Phospholipid species in ZEB1-knockdown versus control-shRNA human MDA-MB-231 breast cancer cells

ZEB1 is an EMT transcription factor that, in this study's model, raises cancer cells' susceptibility to ferroptosis, an iron-dependent death caused by peroxidation of polyunsaturated phospholipids. MDA-MB-231 breast cancer cells, which are ZEB1-high, were stably transduced with an shRNA against ZEB1 or with a control shRNA, and their PC, PE, PI and lyso-phospholipid species were measured by targeted UPLC-MS/MS. ZEB1 is reported to act on lipogenic enzymes including SCD, FASN, FADS2, ELOVL5 and ACSL4, which set the balance between monounsaturated and polyunsaturated fatty acids in membranes.

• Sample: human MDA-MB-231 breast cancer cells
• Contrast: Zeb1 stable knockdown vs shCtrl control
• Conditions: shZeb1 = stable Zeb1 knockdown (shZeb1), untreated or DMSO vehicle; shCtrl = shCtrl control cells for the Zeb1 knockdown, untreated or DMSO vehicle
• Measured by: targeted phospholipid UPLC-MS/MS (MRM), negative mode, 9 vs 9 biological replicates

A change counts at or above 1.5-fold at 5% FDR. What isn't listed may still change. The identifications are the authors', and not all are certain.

Of 124 compounds tested, 23 were higher and 24 lower in “shZeb1” than in “shCtrl”.

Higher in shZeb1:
molecule	fold	same direction in	q
PI 16:0_16:1	19-fold	9/9	0.003
PI 16:1_18:1	12-fold	9/9	0.003
PE 16:1_20:3	6.7-fold	9/9	0.002
PE 16:1_22:1	6.2-fold	9/9	0.003
PE 16:0_16:1	4.6-fold	9/9	0.003
PI 16:0_18:1	4.5-fold	9/9	0.03
PI 16:0_22:6	4.5-fold	9/9	0.008
PE 16:1_22:4	4.2-fold	9/9	0.03
PE 14:0_16:0	4.2-fold	9/9	0.002
PI 16:0_18:2	3.5-fold	9/9	0.005
PC 16:1_18:1	3.2-fold	9/9	0.02
PI 16:1_18:0	3.2-fold	9/9	0.03
PI 16:1_20:3	3.2-fold	9/9	0.02
PI 16:0_20:4	3-fold	9/9	0.006
PE 16:0/16:0	3-fold	9/9	0.03
PI 16:0_22:5	2.9-fold	9/9	0.008
PC 14:0_16:1	2.6-fold	9/9	0.01
PE 16:0_18:2	2.3-fold	9/9	0.003
PI 16:0_22:4	2.2-fold	9/9	0.02
PE 18:1_22:6	2.1-fold	9/9	0.03
PE 14:0_18:1	2.1-fold	9/9	0.03
PE 16:0_18:1	2.1-fold	9/9	0.02
PE 18:1_20:4	1.9-fold	9/9	0.005

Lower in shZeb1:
compound	fold	same direction in	q
LPC 18:0	8.2-fold	9/9	0.002
PC 18:0_20:2	7.2-fold	9/9	0.002
PC 18:0_20:3	7.1-fold	9/9	0.004
PC 18:0_22:5	6.7-fold	9/9	0.003
PC 18:0_22:6	6.6-fold	9/9	0.003
PC 18:0_20:4	6.3-fold	9/9	0.02
PE 18:0_22:6	6-fold	9/9	0.002
PC 18:0_18:1	4.7-fold	9/9	0.003
PI 18:0_20:3	4.6-fold	9/9	0.002
PC 18:0_18:2	4.2-fold	9/9	0.003
PE 18:1_20:1	4.1-fold	9/9	0.005
PE 18:1/18:1	4.1-fold	9/9	0.002
PE 18:0_20:4	4-fold	9/9	0.002
PI 18:0_22:4	3.5-fold	9/9	0.008
PE 18:1_18:2	3-fold	9/9	0.02
PE 18:0_22:4	2.9-fold	9/9	0.002
PC 16:1_18:0	2.7-fold	9/9	0.02
PI 18:0_22:5	2.7-fold	9/9	0.02
PC 18:1_22:4	2.1-fold	9/9	0.03
PC 18:1_22:6	2.1-fold	9/9	0.006
PC 18:1_22:5	1.9-fold	9/9	0.02
PE 18:0_20:3	1.6-fold	9/9	0.01
PC 16:0_20:3	1.6-fold	9/9	0.02
PC 18:1_20:3	1.6-fold	9/9	0.03

Species higher after ZEB1 knockdown mostly carry palmitate (16:0) or palmitoleate (16:1), led by PI 16:0_16:1 and PI 16:1_18:1. Stearate (18:0)-containing species, many of them polyunsaturated such as PC 18:0_20:4, PC 18:0_22:6 and PE 18:0_22:6, are lower, which fits a shift toward fatty acid synthase- and desaturase-derived monounsaturated lipids. Values are relative abundances within each lipid class, not absolute amounts.